APZ42_004663, Nucleosome assembly protein 1 1, Daphnia magna

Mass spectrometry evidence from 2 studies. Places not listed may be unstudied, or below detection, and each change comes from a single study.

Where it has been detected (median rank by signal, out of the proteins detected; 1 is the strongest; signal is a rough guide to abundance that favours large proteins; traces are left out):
whole body | no. 280 of 4400 (1 study)
whole organism | no. 220 of 2300 (1 study)
gut | no. 510 of 5000 (1 study)